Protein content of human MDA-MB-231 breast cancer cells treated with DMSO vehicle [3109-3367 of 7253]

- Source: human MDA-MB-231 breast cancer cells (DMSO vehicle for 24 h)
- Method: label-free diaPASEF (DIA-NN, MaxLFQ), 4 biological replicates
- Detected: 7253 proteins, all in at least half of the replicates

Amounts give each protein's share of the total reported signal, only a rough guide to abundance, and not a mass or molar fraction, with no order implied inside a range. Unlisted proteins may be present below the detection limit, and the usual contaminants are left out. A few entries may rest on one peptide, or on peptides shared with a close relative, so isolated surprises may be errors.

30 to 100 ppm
- AAR2 (Protein AAR2 homolog) [Q9Y312]
- ACADSB (Short/branched chain specific acyl-CoA dehydrogenase, mitochondrial) [P45954]
- ACSL1 (Long-chain-fatty-acid--CoA ligase 1) [P33121]
- ACTR10 (Actin-related protein 10) [Q9NZ32]
- ADO (2-aminoethanethiol dioxygenase) [Q96SZ5]
- ADPGK (ADP-dependent glucokinase) [Q9BRR6]
- AKR1C3/AKR1C1 (Aldo-keto reductase family 1 member C3) [P42330]
- AKT1 (RAC-alpha serine/threonine-protein kinase) [P31749]
- ALG6 (Dolichyl pyrophosphate Man9GlcNAc2 alpha-1,3-glucosyltransferase) [Q9Y672]
- ANAPC4 (Anaphase-promoting complex subunit 4) [Q9UJX5]
- ANKRD28 (Serine/threonine-protein phosphatase 6 regulatory ankyrin repeat subunit A) [O15084]
- AP1S1 (AP-1 complex subunit sigma-1A) [P61966]
- APPL1 (DCC-interacting protein 13-alpha) [Q9UKG1]
- ARHGAP17 (Rho GTPase-activating protein 17) [Q68EM7]
- ARMC9 (LisH domain-containing protein ARMC9) [Q7Z3E5]
- ARMCX3 (Armadillo repeat-containing X-linked protein 3) [Q9UH62]
- ASAP1 (Arf-GAP with SH3 domain, ANK repeat and PH domain-containing protein 1) [Q9ULH1]
- ASH2L (Set1/Ash2 histone methyltransferase complex subunit ASH2) [Q9UBL3]
- ATP13A1 (Endoplasmic reticulum transmembrane helix translocase) [Q9HD20]
- ATP6V1G1 (V-type proton ATPase subunit G 1) [O75348]
- BABAM1 (BRISC and BRCA1-A complex member 1) [Q9NWV8]
- BABAM2 (BRISC and BRCA1-A complex member 2) [Q9NXR7]
- BIN3 (Bridging integrator 3) [Q9NQY0]
- BNIP1 (Vesicle transport protein SEC20) [Q12981]
- BPNT2 (Golgi-resident adenosine 3',5'-bisphosphate 3'-phosphatase) [Q9NX62]
- BTAF1 (TATA-binding protein-associated factor 172) [O14981]
- CALCOCO2 (Calcium-binding and coiled-coil domain-containing protein 2) [Q13137]
- CCDC25 (Coiled-coil domain-containing protein 25) [Q86WR0]
- CD58 (Lymphocyte function-associated antigen 3) [P19256]
- CDC16 (Cell division cycle protein 16 homolog) [Q13042]
- CDC40 (Pre-mRNA-processing factor 17) [O60508]
- CDCA8 (Borealin) [Q53HL2]
- CDK13/CDK12 (Cyclin-dependent kinase 13) [Q14004]
- CDK7 (Cyclin-dependent kinase 7) [P50613]
- CDKAL1 (Threonylcarbamoyladenosine tRNA methylthiotransferase) [Q5VV42]
- CENPF (Centromere protein F) [P49454]
- CHMP6 (Charged multivesicular body protein 6) [Q96FZ7]
- CHURC1 (Protein Churchill) [Q8WUH1]
- CKLF (Chemokine-like factor) [Q9UBR5]
- CLCN3/CLCN4/CLCN5 (H(+)/Cl(-) exchange transporter 3) [P51790]
- CLDN4/CLDN3/CLDN9/… (Claudin-4) [O14493]
- CMAS (N-acylneuraminate cytidylyltransferase) [Q8NFW8]
- CMTM6 (CKLF-like MARVEL transmembrane domain-containing protein 6) [Q9NX76]
- COIL (Coilin) [P38432]
- CRNKL1 (Crooked neck-like protein 1) [Q9BZJ0]
- CSNK1D/CSNK1E (Casein kinase I isoform delta) [P48730]
- DAP (Death-associated protein 1) [P51397]
- DCAF1 (DDB1- and CUL4-associated factor 1) [Q9Y4B6]
- DCBLD2 (Discoidin, CUB and LCCL domain-containing protein 2) [Q96PD2]
- DCTN3 (Dynactin subunit 3) [O75935]
- DDB2 (DNA damage-binding protein 2) [Q92466]
- DDRGK1 (DDRGK domain-containing protein 1) [Q96HY6]
- DDX52 (Probable ATP-dependent RNA helicase DDX52) [Q9Y2R4]
- DEGS1 (Sphingolipid delta(4)-desaturase DES1) [O15121]
- DERL2 (Derlin-2) [Q9GZP9]
- DIS3L2 (DIS3-like exonuclease 2) [Q8IYB7]
- DNAJB12 (DnaJ homolog subfamily B member 12) [Q9NXW2]
- DPAGT1 (UDP-N-acetylglucosamine--dolichyl-phosphate N-acetylglucosaminephosphotransferase) [Q9H3H5]
- DPY19L3 (Protein C-mannosyl-transferase DPY19L3) [Q6ZPD9]
- DSTYK (Dual serine/threonine and tyrosine protein kinase) [Q6XUX3]
- ECHDC1 (Ethylmalonyl-CoA decarboxylase) [Q9NTX5]
- EHMT2 (Histone-lysine N-methyltransferase EHMT2) [Q96KQ7]
- ENPP4 (Bis(5'-adenosyl)-triphosphatase ENPP4) [Q9Y6X5]
- EXOC2 (Exocyst complex component 2) [Q96KP1]
- EXOC3 (Exocyst complex component 3) [O60645]
- EXOC6B (Exocyst complex component 6B) [Q9Y2D4]
- FASTKD2 (FAST kinase domain-containing protein 2, mitochondrial) [Q9NYY8]
- FHOD1 (FH1/FH2 domain-containing protein 1) [Q9Y613]
- FN3KRP (Ketosamine-3-kinase) [Q9HA64]
- FTSJ1 (tRNA (cytidine(32)/guanosine(34)-2'-O)-methyltransferase) [Q9UET6]
- FYTTD1 (UAP56-interacting factor) [Q96QD9]
- GABARAP/GABARAPL2 (Gamma-aminobutyric acid receptor-associated protein) [O95166]
- GATD1 (Glutamine amidotransferase-like class 1 domain-containing protein 1) [Q8NB37]
- GCLC (Glutamate--cysteine ligase catalytic subunit) [P48506]
- GLYR1 (Cytokine-like nuclear factor N-PAC) [Q49A26]
- GMNN (Geminin) [O75496]
- GNL1 (Guanine nucleotide-binding protein-like 1) [P36915]
- GOLGB1 (Golgin subfamily B member 1) [Q14789]
- GOLM1 (Golgi membrane protein 1) [Q8NBJ4]
- GXYLT1 (Glucoside xylosyltransferase 1) [Q4G148]
- HACD2 (Very-long-chain (3R)-3-hydroxyacyl-CoA dehydratase 2) [Q6Y1H2]
- HARS2 (Histidine--tRNA ligase, mitochondrial) [P49590]
- HBS1L (HBS1-like protein) [Q9Y450]
- HIBCH (3-hydroxyisobutyryl-CoA hydrolase, mitochondrial) [Q6NVY1]
- HMGCS1 (Hydroxymethylglutaryl-CoA synthase, cytoplasmic) [Q01581]
- IFIT1 (Antiviral innate immune response effector IFIT1) [P09914]
- INTS7 (Integrator complex subunit 7) [Q9NVH2]
- IRS1 (Insulin receptor substrate 1) [P35568]
- ISYNA1 (Inositol-3-phosphate synthase 1) [Q9NPH2]
- ITPR2/ITPR3/ITPR1 (Inositol 1,4,5-trisphosphate-gated calcium channel ITPR2) [Q14571]
- JAK3 (Tyrosine-protein kinase JAK3) [P52333]
- KCT2 (Keratinocyte-associated transmembrane protein 2) [Q8NC54]
- KNTC1 (Kinetochore-associated protein 1) [P50748]
- KPNA4 (Importin subunit alpha-3) [O00629]
- KRAS (GTPase KRas) [P01116]
- L1CAM (Neural cell adhesion molecule L1) [P32004]
- LAMC1 (Laminin subunit gamma-1) [P11047]
- LAMTOR4 (Ragulator complex protein LAMTOR4) [Q0VGL1]
- LIG3 (DNA ligase 3) [P49916]
- LSM14A (Protein LSM14 homolog A) [Q8ND56]
- LYRM4 (LYR motif-containing protein 4) [Q9HD34]
- LZTFL1 (Leucine zipper transcription factor-like protein 1) [Q9NQ48]
- MAGEC1 (Melanoma-associated antigen C1) [O60732]
- MAIP1 (m-AAA protease-interacting protein 1, mitochondrial) [Q8WWC4]
- MAK16 (Protein MAK16 homolog) [Q9BXY0]
- MANBA/XPNPEP1 (Beta-mannosidase) [O00462]
- MAPRE2 (Microtubule-associated protein RP/EB family member 2) [Q15555]
- MDP1 (Magnesium-dependent phosphatase 1) [Q86V88]
- ME1 (NADP-dependent malic enzyme) [P48163]
- MED4 (Mediator of RNA polymerase II transcription subunit 4) [Q9NPJ6]
- MED6 (Mediator of RNA polymerase II transcription subunit 6) [O75586]
- MFAP1 (Microfibrillar-associated protein 1) [P55081]
- MIA3 (Transport and Golgi organization protein 1 homolog) [Q5JRA6]
- MPC2 (Mitochondrial pyruvate carrier 2) [O95563]
- MRPL46 (Large ribosomal subunit protein mL46) [Q9H2W6]
- MRPL48 (Large ribosomal subunit protein mL48) [Q96GC5]
- MRPL57 (Large ribosomal subunit protein mL63) [Q9BQC6]
- MRRF (Ribosome-recycling factor, mitochondrial) [Q96E11]
- MTIF2 (Translation initiation factor IF-2, mitochondrial) [P46199]
- MVD (Diphosphomevalonate decarboxylase) [P53602]
- MYLK (Myosin light chain kinase, smooth muscle) [Q15746]
- NAA35 (N-alpha-acetyltransferase 35, NatC auxiliary subunit) [Q5VZE5]
- NDUFB9 (NADH dehydrogenase [ubiquinone] 1 beta subcomplex subunit 9) [Q9Y6M9]
- NECAP1 (Adaptin ear-binding coat-associated protein 1) [Q8NC96]
- NEDD1 (Protein NEDD1) [Q8NHV4]
- NENF (Neudesin) [Q9UMX5]
- NFYB (Nuclear transcription factor Y subunit beta) [P25208]
- NFYC (Nuclear transcription factor Y subunit gamma) [Q13952]
- NIF3L1 (NIF3-like protein 1) [Q9GZT8]
- NIPSNAP2 (Protein NipSnap homolog 2) [O75323]
- NMI (N-myc-interactor) [Q13287]
- NMT2/NMT1 (Glycylpeptide N-tetradecanoyltransferase 2) [O60551]
- NOM1 (Nucleolar MIF4G domain-containing protein 1) [Q5C9Z4]
- NOP14 (Nucleolar protein 14) [P78316]
- NQO2 (Ribosyldihydronicotinamide dehydrogenase [quinone]) [P16083]
- NR2F1/NR2F2 (COUP transcription factor 1) [P10589]
- NT5DC1 (5'-nucleotidase domain-containing protein 1) [Q5TFE4]
- NUDT9 (ADP-ribose pyrophosphatase, mitochondrial) [Q9BW91]
- NUSAP1 (Nucleolar and spindle-associated protein 1) [Q9BXS6]
- OPTN (Optineurin) [Q96CV9]
- P4HA2 (Prolyl 4-hydroxylase subunit alpha-2) [O15460]
- PARN (Poly(A)-specific ribonuclease PARN) [O95453]
- PARP4 (Protein mono-ADP-ribosyltransferase PARP4) [Q9UKK3]
- PDLIM4 (PDZ and LIM domain protein 4) [P50479]
- PDPR (Pyruvate dehydrogenase phosphatase regulatory subunit, mitochondrial) [Q8NCN5]
- PIP4K2A (Phosphatidylinositol 5-phosphate 4-kinase type-2 alpha) [P48426]
- PITPNA (Phosphatidylinositol transfer protein alpha isoform) [Q00169]
- PLCH1 (1-phosphatidylinositol 4,5-bisphosphate phosphodiesterase eta-1) [Q4KWH8]
- PM20D2 (Xaa-Arg dipeptidase) [Q8IYS1]
- PNKP (Bifunctional polynucleotide phosphatase/kinase) [Q96T60]
- POFUT2 (GDP-fucose protein O-fucosyltransferase 2) [Q9Y2G5]
- POLR1A (DNA-directed RNA polymerase I subunit RPA1) [O95602]
- POLR1F (DNA-directed RNA polymerase I subunit RPA43) [Q3B726]
- POLR2G (DNA-directed RNA polymerase II subunit RPB7) [P62487]
- PPHLN1 (Periphilin-1) [Q8NEY8]
- PPIC (Peptidyl-prolyl cis-trans isomerase C) [P45877]
- PPP1R10 (Serine/threonine-protein phosphatase 1 regulatory subunit 10) [Q96QC0]
- PPP2R1B (Serine/threonine-protein phosphatase 2A 65 kDa regulatory subunit A beta isoform) [P30154]
- PPP4R3B/PPP4R3A (Serine/threonine-protein phosphatase 4 regulatory subunit 3B) [Q5MIZ7]
- PRPF38B (Pre-mRNA-splicing factor 38B) [Q5VTL8]
- PRRC2B (Protein PRRC2B) [Q5JSZ5]
- PSEN1/PSEN2 (Presenilin-1) [P49768]
- PTGR1 (Prostaglandin reductase 1) [Q14914]
- PTPN12 (Tyrosine-protein phosphatase non-receptor type 12) [Q05209]
- PTTG1 (Securin) [O95997]
- PUS7 (Pseudouridylate synthase 7 homolog) [Q96PZ0]
- QPCTL (Glutaminyl-peptide cyclotransferase-like protein) [Q9NXS2]
- RAB22A (Ras-related protein Rab-22A) [Q9UL26]
- RAB4A (Ras-related protein Rab-4A) [P20338]
- RAB5B (Ras-related protein Rab-5B) [P61020]
- RABGAP1 (Rab GTPase-activating protein 1) [Q9Y3P9]
- RANBP6 (Ran-binding protein 6) [O60518]
- RBM5 (RNA-binding protein 5) [P52756]
- RCOR3/RCOR1 (REST corepressor 3) [Q9P2K3]
- RHOF (Rho-related GTP-binding protein RhoF) [Q9HBH0]
- RIOK2 (Serine/threonine-protein kinase RIO2) [Q9BVS4]
- RIOX2 (Ribosomal oxygenase 2) [Q8IUF8]
- RNASEH2A (Ribonuclease H2 subunit A) [O75792]
- RNASEH2C (Ribonuclease H2 subunit C) [Q8TDP1]
- RNF114 (E3 ubiquitin-protein ligase RNF114) [Q9Y508]
- RNF214 (RING finger protein 214) [Q8ND24]
- ROCK1 (Rho-associated protein kinase 1) [Q13464]
- RPE (Ribulose-phosphate 3-epimerase) [Q96AT9]
- RPP40 (Ribonuclease P protein subunit p40) [O75818]
- RPS6KA1 (Ribosomal protein S6 kinase alpha-1) [Q15418]
- RSF1 (Remodeling and spacing factor 1) [Q96T23]
- RTF2 (Replication termination factor 2) [Q9BY42]
- S100A16 (Protein S100-A16) [Q96FQ6]
- SAP30BP (SAP30-binding protein) [Q9UHR5]
- SARS2 (Serine--tRNA ligase, mitochondrial) [Q9NP81]
- SCAF11 (Protein SCAF11) [Q99590]
- SCARB1 (Scavenger receptor class B member 1) [Q8WTV0]
- SCO2 (Protein SCO2 homolog, mitochondrial) [O43819]
- SDSL (Serine dehydratase-like) [Q96GA7]
- SEMA3C (Semaphorin-3C) [Q99985]
- SEMA7A (Semaphorin-7A) [O75326]
- SERINC1 (Serine incorporator 1) [Q9NRX5]
- SETD7 (Histone-lysine N-methyltransferase SETD7) [Q8WTS6]
- SFSWAP (Splicing factor, suppressor of white-apricot homolog) [Q12872]
- SLAIN2 (SLAIN motif-containing protein 2) [Q9P270]
- SLC12A2 (Solute carrier family 12 member 2) [P55011]
- SLC12A4 (Solute carrier family 12 member 4) [Q9UP95]
- SLC20A1 (Sodium-dependent phosphate transporter 1) [Q8WUM9]
- SLC52A2 (Solute carrier family 52, riboflavin transporter, member 2) [Q9HAB3]
- SMAD3/SMAD2/SMAD5 (Mothers against decapentaplegic homolog 3) [P84022]
- SMTN (Smoothelin) [P53814]
- SNRNP27 (U4/U6.U5 small nuclear ribonucleoprotein 27 kDa protein) [Q8WVK2]
- SPAG7 (Sperm-associated antigen 7) [O75391]
- SPO11 (Meiotic recombination protein SPO11) [Q9Y5K1]
- SPOUT1 (28S rRNA (uridine-N(3))-methyltransferase) [Q5T280]
- STAM2 (Signal transducing adapter molecule 2) [O75886]
- STARD3NL (STARD3 N-terminal-like protein) [O95772]
- STRN4 (Striatin-4) [Q9NRL3]
- STX6 (Syntaxin-6) [O43752]
- SURF6 (Surfeit locus protein 6) [O75683]
- SZRD1 (SUZ RNA-binding domain-containing) [Q7Z422]
- TAOK3 (Serine/threonine-protein kinase TAO3) [Q9H2K8]
- TAX1BP1 (Tax1-binding protein 1) [Q86VP1]
- TBC1D15 (TBC1 domain family member 15) [Q8TC07]
- TBC1D2 (TBC1 domain family member 2A) [Q9BYX2]
- TBK1 (Serine/threonine-protein kinase TBK1) [Q9UHD2]
- TELO2 (Telomere length regulation protein TEL2 homolog) [Q9Y4R8]
- TFB2M (Dimethyladenosine transferase 2, mitochondrial) [Q9H5Q4]
- TGOLN2 (Trans-Golgi network integral membrane protein 2) [O43493]
- THOC5 (THO complex subunit 5) [Q13769]
- TIMM29 (Mitochondrial import inner membrane translocase subunit Tim29) [Q9BSF4]
- TMEM147 (BOS complex subunit TMEM147) [Q9BVK8]
- TMSB10 (Thymosin beta-10) [P63313]
- TMX2 (Thioredoxin-related transmembrane protein 2) [Q9Y320]
- TNS2/TNS3 (Tensin-2) [Q63HR2]
- TOE1 (Target of EGR1 protein 1) [Q96GM8]
- TOM1L2 (TOM1-like protein 2) [Q6ZVM7]
- TOR1B (Torsin-1B) [O14657]
- TPP1 (Tripeptidyl-peptidase 1) [O14773]
- TSC2 (Tuberin) [P49815]
- TSPAN14 (Tetraspanin-14) [Q8NG11]
- TXLNG (Gamma-taxilin) [Q9NUQ3]
- UACA (Uveal autoantigen with coiled-coil domains and ankyrin repeats) [Q9BZF9]
- UBASH3B (Ubiquitin-associated and SH3 domain-containing protein B) [Q8TF42]
- UBE2Q1 (Ubiquitin-conjugating enzyme E2 Q1) [Q7Z7E8]
- UBE2R2 (Ubiquitin-conjugating enzyme E2 R2) [Q712K3]
- UBXN7 (UBX domain-containing protein 7) [O94888]
- USP47 (Ubiquitin carboxyl-terminal hydrolase 47) [Q96K76]
- UTP25 (U3 small nucleolar RNA-associated protein 25 homolog) [Q68CQ4]
- VKORC1 (Vitamin K epoxide reductase complex subunit 1) [Q9BQB6]
- VPS28 (Vacuolar protein sorting-associated protein 28 homolog) [Q9UK41]
- WASF2 (Actin-binding protein WASF2) [Q9Y6W5]
- WASL (Actin nucleation-promoting factor WASL) [O00401]
- WDR6 (tRNA (34-2'-O)-methyltransferase regulator WDR6) [Q9NNW5]
- XAB2 (Pre-mRNA-splicing factor SYF1) [Q9HCS7]
- XPNPEP3 (Xaa-Pro aminopeptidase 3) [Q9NQH7]
- XXYLT1 (Xyloside xylosyltransferase 1) [Q8NBI6]
- YIPF3 (Protein YIPF3) [Q9GZM5]
- YRDC (Threonylcarbamoyl-AMP synthase) [Q86U90]
- YY1 (Transcriptional repressor protein YY1) [P25490]
- ZC3HAV1L (Zinc finger CCCH-type antiviral protein 1-like) [Q96H79]
- ZNF598 (E3 ubiquitin-protein ligase ZNF598) [Q86UK7]
- ZNF622 (Cytoplasmic 60S subunit biogenesis factor ZNF622) [Q969S3]
- ZNF706 (Zinc finger protein 706) [Q9Y5V0]